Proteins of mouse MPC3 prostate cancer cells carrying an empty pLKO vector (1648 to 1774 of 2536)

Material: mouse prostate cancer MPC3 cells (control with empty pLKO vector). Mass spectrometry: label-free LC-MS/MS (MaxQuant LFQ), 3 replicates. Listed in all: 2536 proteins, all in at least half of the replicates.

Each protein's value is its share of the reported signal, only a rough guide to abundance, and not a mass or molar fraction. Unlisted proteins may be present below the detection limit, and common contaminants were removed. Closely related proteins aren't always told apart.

Nploc4 (Nuclear protein localization protein 4 homolog): 32 ppm; Iars2 (Isoleucine--tRNA ligase, mitochondrial): 32 ppm; Vti1b (Vesicle transport through interaction with t-SNAREs homolog 1B): 32 ppm; P3h1 (Prolyl 3-hydroxylase 1): 32 ppm; Elp4 (Elongator complex protein 4): 32 ppm; Ilvbl (2-hydroxyacyl-CoA lyase 2): 32 ppm; Cdc5l (Cell division cycle 5-like protein): 32 ppm; Gemin5 (Gem-associated protein 5): 32 ppm; Gyg1 (Glycogenin-1): 32 ppm; Ubtf (Nucleolar transcription factor 1): 32 ppm.
Eml1 (Echinoderm microtubule-associated protein-like 1): 32 ppm; Uqcrfs1 (Cytochrome b-c1 complex subunit Rieske, mitochondrial): 32 ppm; Tjap1 (Tight junction-associated protein 1): 32 ppm; Dpm1 (Dolichol-phosphate mannosyltransferase subunit 1): 32 ppm; Wbp11 (WW domain-binding protein 11): 32 ppm; Grwd1 (Glutamate-rich WD repeat-containing protein 1): 32 ppm; Rala (Ras-related protein Ral-A): 32 ppm; Src (Proto-oncogene tyrosine-protein kinase Src): 31 ppm; Klhl22 (Kelch-like protein 22): 31 ppm; Ppp1cc (Serine/threonine-protein phosphatase PP1-gamma catalytic subunit): 31 ppm.
Trim25 (E3 ubiquitin/ISG15 ligase TRIM25): 31 ppm; Nudt5 (ADP-sugar pyrophosphatase): 31 ppm; Ermp1 (Endoplasmic reticulum metallopeptidase 1): 31 ppm; Vdac3 (Non-selective voltage-gated ion channel VDAC3): 31 ppm, detected in 2 of 3; Ptpn12 (Tyrosine-protein phosphatase non-receptor type 12): 31 ppm; Col4a2 (Collagen alpha-2(IV) chain): 31 ppm; Xrcc6 (X-ray repair cross-complementing protein 6): 31 ppm; Fah (Fumarylacetoacetase): 31 ppm; Phf6 (PHD finger protein 6): 31 ppm; Diaph1 (Protein diaphanous homolog 1): 31 ppm.
Ppp4r2 (Serine/threonine-protein phosphatase 4 regulatory subunit 2): 31 ppm; Oxa1l (Mitochondrial inner membrane protein OXA1L): 31 ppm; Ssu72 (RNA polymerase II subunit A C-terminal domain phosphatase SSU72): 31 ppm; Tns3 (Tensin-3): 31 ppm; Hmgn5 (High mobility group nucleosome-binding domain-containing protein 5): 31 ppm; Pym1 (Partner of Y14 and mago): 31 ppm; Dhx9 (ATP-dependent RNA helicase A): 31 ppm; Papola (Poly(A) polymerase alpha): 31 ppm; Rcn2 (Reticulocalbin-2): 31 ppm; Psmd10 (26S proteasome non-ATPase regulatory subunit 10): 31 ppm.
Actr1b (Beta-centractin): 30 ppm; Pcm1 (Pericentriolar material 1 protein): 30 ppm; Abcf3 (ATP-binding cassette sub-family F member 3): 30 ppm; Faf2 (FAS-associated factor 2): 30 ppm; Mfge8 (Lactadherin): 30 ppm; Soat1 (Sterol O-acyltransferase 1): 30 ppm; Cyp20a1 (Cytochrome P450 20A1): 30 ppm; Eif4a2 (Eukaryotic initiation factor 4A-II): 30 ppm; Nisch (Nischarin): 30 ppm; Ubxn4 (UBX domain-containing protein 4): 30 ppm.
Dcakd (Dephospho-CoA kinase domain-containing protein): 30 ppm; Tspan31 (Tetraspanin-31): 30 ppm; Gstm2 (Glutathione S-transferase Mu 2): 30 ppm; Mepce (7SK snRNA methylphosphate capping enzyme): 30 ppm; Hccs (Holocytochrome c-type synthase): 30 ppm; Nmd3 (60S ribosomal export protein NMD3): 30 ppm; Washc5 (WASH complex subunit 5): 30 ppm; Ubl5 (Ubiquitin-like protein 5): 30 ppm, detected in 2 of 3; Lsm3 (U6 snRNA-associated Sm-like protein LSm3): 30 ppm; Pak1 (Serine/threonine-protein kinase PAK 1): 30 ppm.
Snap47 (Synaptosomal-associated protein 47): 29 ppm; Smap (Small acidic protein): 29 ppm; Gnaq (Guanine nucleotide-binding protein G(q) subunit alpha): 29 ppm; Hgh1 (Protein HGH1 homolog): 29 ppm; Sart1 (U4/U6.U5 tri-snRNP-associated protein 1): 29 ppm; Rab5a (Ras-related protein Rab-5A): 29 ppm; Dok1 (Docking protein 1): 29 ppm; Magt1 (Dolichyl-diphosphooligosaccharide--protein glycosyltransferase subunit MAGT1): 29 ppm; Wasl (Actin nucleation-promoting factor WASL): 29 ppm; Strn (Striatin): 29 ppm.
Pafah1b3 (Platelet-activating factor acetylhydrolase IB subunit alpha1): 29 ppm; Nudt9 (ADP-ribose pyrophosphatase, mitochondrial): 29 ppm; Gusb (Beta-glucuronidase): 29 ppm; Ago2 (Protein argonaute-2): 29 ppm; Usp10 (Ubiquitin carboxyl-terminal hydrolase 10): 29 ppm; Cab39 (Calcium-binding protein 39): 29 ppm; Ndrg3 (Protein NDRG3): 29 ppm; Arih1 (E3 ubiquitin-protein ligase ARIH1): 29 ppm; Cdk11b (Cyclin-dependent kinase 11B): 29 ppm; Abi1 (Abl interactor 1): 29 ppm.
Hmox1 (Heme oxygenase 1): 29 ppm; Rnf114 (E3 ubiquitin-protein ligase RNF114): 29 ppm; Akap8 (A-kinase anchor protein 8): 28 ppm; Mcam (Cell surface glycoprotein MUC18): 28 ppm; Ndufs6 (NADH dehydrogenase [ubiquinone] iron-sulfur protein 6, mitochondrial): 28 ppm, detected in 2 of 3; Ppp4c (Serine/threonine-protein phosphatase 4 catalytic subunit): 28 ppm; Bola2 (BolA-like protein 2): 28 ppm, detected in 2 of 3; Abcc1 (Multidrug resistance-associated protein 1): 28 ppm; Tgm2 (Protein-glutamine gamma-glutamyltransferase 2): 28 ppm; Ada (Adenosine deaminase): 28 ppm.
Tial1 (Nucleolysin TIAR): 28 ppm; Arfgap1 (ADP-ribosylation factor GTPase-activating protein 1): 28 ppm; Ntmt1 (N-terminal Xaa-Pro-Lys N-methyltransferase 1): 28 ppm; Qki (KH domain-containing RNA-binding protein QKI): 28 ppm; Decr1 (2,4-dienoyl-CoA reductase [(3E)-enoyl-CoA-producing], mitochondrial): 28 ppm; Grhpr (Glyoxylate reductase/hydroxypyruvate reductase): 28 ppm; Septin10 (Septin-10): 28 ppm; Mrpl41 (Large ribosomal subunit protein mL41): 28 ppm; Gigyf2 (GRB10-interacting GYF protein 2): 28 ppm; Bccip (BRCA2 and CDKN1A-interacting protein): 28 ppm.
Fam162a (Protein FAM162A): 28 ppm, detected in 2 of 3; Cttnbp2nl (CTTNBP2 N-terminal-like protein): 28 ppm; Pura (Transcriptional activator protein Pur-alpha): 28 ppm; Rab31 (Ras-related protein Rab-31): 28 ppm; Hspbp1 (Hsp70-binding protein 1): 28 ppm; Lzic (Protein LZIC): 27 ppm; Slc44a2 (Choline transporter-like protein 2): 27 ppm; Dnajc10 (DnaJ homolog subfamily C member 10): 27 ppm; Plekha2 (Pleckstrin homology domain-containing family A member 2): 27 ppm; Srp14 (Signal recognition particle 14 kDa protein): 27 ppm.
Tmem176b (Transmembrane protein 176B): 27 ppm; Snw1 (SNW domain-containing protein 1): 27 ppm; Mcmbp (Mini-chromosome maintenance complex-binding protein): 27 ppm; Rbm12 (RNA-binding protein 12): 27 ppm; Oxsr1 (Serine/threonine-protein kinase OSR1): 27 ppm; Cdc42bpb (Serine/threonine-protein kinase MRCK beta): 27 ppm; Paxbp1 (PAX3- and PAX7-binding protein 1): 27 ppm; Bag2 (BAG family molecular chaperone regulator 2): 27 ppm, detected in 2 of 3; Ecm1 (Extracellular matrix protein 1): 27 ppm; Tubg1/Tubg2 (Tubulin gamma-1 chain): 27 ppm.
Ndufa10 (NADH dehydrogenase [ubiquinone] 1 alpha subcomplex subunit 10, mitochondrial): 27 ppm; Uba5 (Ubiquitin-like modifier-activating enzyme 5): 27 ppm; Lypla2 (Acyl-protein thioesterase 2): 27 ppm; Ndufs2 (NADH dehydrogenase [ubiquinone] iron-sulfur protein 2, mitochondrial): 27 ppm; Slain2 (SLAIN motif-containing protein 2): 27 ppm; Hdgfl2 (Hepatoma-derived growth factor-related protein 2): 27 ppm; H1-5 (Histone H1.5): 27 ppm, detected in 2 of 3.